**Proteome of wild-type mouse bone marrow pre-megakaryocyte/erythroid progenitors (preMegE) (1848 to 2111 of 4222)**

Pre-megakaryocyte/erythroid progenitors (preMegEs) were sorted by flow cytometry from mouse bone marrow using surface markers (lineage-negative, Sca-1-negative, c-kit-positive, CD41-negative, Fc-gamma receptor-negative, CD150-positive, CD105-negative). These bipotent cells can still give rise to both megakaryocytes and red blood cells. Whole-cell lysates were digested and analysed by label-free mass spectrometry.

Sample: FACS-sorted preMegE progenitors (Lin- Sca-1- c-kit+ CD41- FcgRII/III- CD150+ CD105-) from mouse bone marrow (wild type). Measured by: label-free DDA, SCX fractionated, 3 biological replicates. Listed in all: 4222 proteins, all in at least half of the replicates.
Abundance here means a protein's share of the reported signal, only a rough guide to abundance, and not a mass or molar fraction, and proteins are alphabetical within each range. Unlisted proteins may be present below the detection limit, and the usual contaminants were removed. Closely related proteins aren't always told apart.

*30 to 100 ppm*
* Aatf
* Acy1
* Adprs
* Akr1e2
* Aldh7a1
* Ap1g1
* Ap2a2
* Apobec3
* Aqp1
* Arap1
* Arglu1
* Arhgap25
* Arid2
* Aspscr1
* Atg3
* Atp5f1d
* Atp6v1e1
* Bag6
* Basp1
* Birc6
* Bphl
* Brd3
* Brix1
* Btaf1
* Bysl
* Cars1
* Casp7
* Cbfa2t3
* Cbfb
* Ccdc12
* Ccdc47
* Cdc23
* Cdk11b
* Cdk2
* Chchd4
* Chmp5
* Cirbp
* Ciz1
* Clip1
* Col1a1
* Comt
* Cops6
* Cpox
* Cpsf1
* Cpt1a
* Crebbp
* Crk
* Cryl1
* Cul2
* Cyb5a
* Cyb5b
* Dap3
* Dctn3
* Dcun1d1
* Ddx20
* Ddx3y
* Ddx56
* Dhrs4
* Dhx36
* Dnajb4
* Dus3l
* Eea1
* Eef2k
* Eif2b2
* Eif2d
* Elp2
* Elp3
* Emc2
* Emc8
* Ep400
* Etv6
* Exosc6
* Exosc7
* Exosc9
* Fdps
* Fdxr
* Fmr1
* Fn3krp
* Fnta
* Fxn
* Fyb1
* G3bp2
* Galk2
* Gapvd1
* Gbp2
* Get3
* Ggh
* Gigyf2
* Gmpr2
* Gna13
* Gnb4
* Gnpnat1
* Gphn
* Grk2
* Gtf2b
* Gtf2e1
* Hacd3
* Hdgfl2
* Hectd1
* Hells
* Hspbp1
* Icam2
* Idi1
* Igbp1
* Ikbkb
* Inpp1
* Inpp5b
* Ints3
* Ints4
* Irf2bp1
* Irf3
* Kat7
* Kctd12
* Kif2a
* Kpna2
* Kpna4
* Krr1
* Kyat3
* Lamp1
* Lamtor1
* Las1l
* Ldhb
* Llph
* Lman1
* Luc7l
* Lyz2
* Lzic
* Mad1l1
* Mak16
* Manba
* Marcksl1
* Mcmbp
* Mepce
* Mfap1
* Morc3
* Mrps35
* Mtr
* Muc13
* Myb
* Mycbp
* Myh10
* Nae1
* Ncoa5
* Ndufa5
* Ndufa7
* Ndufs4
* Ndufs8
* Necap2
* Nelfb
* Nfkb1
* Nfs1
* Nfu1
* Nfya
* Ngp
* Nip7
* Nln
* Nob1
* Nol7
* Nr3c1
* Nup35
* Nup54
* Nup58
* Osbp
* Pacs1
* Parp14
* Pdcd6
* Pdcl3
* Pef1
* Pkn1
* Pla2g4a
* Plcb2
* Pmm2
* Pnpt1
* Polr1c
* Polr2h
* Pop1
* Ppan
* Ppig
* Ppil3
* Ppp1r14b
* Ppp2r5c
* Pqbp1
* Prps2
* Psmb6
* Psme3ip1
* Ptpn1
* Rab21
* Rad23a
* Ramac
* Rbm27
* Rbm42
* Rbm5
* Rbm6
* Rela
* Rexo2
* Rida
* Rnf113a2
* Rnf114
* Rnf2
* Rnf20
* Rnf40
* Rock1
* Rpap3
* Rpl7l1
* Rsf1
* Rtn3
* Rtn4
* Sacm1l
* Samsn1
* Sec23a
* Sec61g
* Selenof
* Septin11
* Sh3bp1
* Slc16a1
* Slc4a1ap
* Slirp
* Smarca2
* Smarcd1
* Smc5
* Spn
* Srbd1
* Srp9
* Srsf9
* Ssu72
* Stk10
* Strbp
* Strn
* Stxbp3
* Sumo2
* Surf6
* Suz12
* Swap70
* Sypl1
* Tbcd
* Tbl1xr1
* Terf2ip
* Tfam
* Tfg
* Tfip11
* Tfrc
* Thoc3
* Tmem43
* Tor1aip1
* Tpm4
* Tpp1
* Tra2a
* Txndc12
* Uhrf2
* Usp24
* Vezf1
* Vrk3
* Was
* Washc2
* Wdfy4
* Wdr48
* Wdr76
* Wiz
* Xpot
* Xrcc1
* Ythdf2
* Zc3h14
* Zmynd8
* Znf622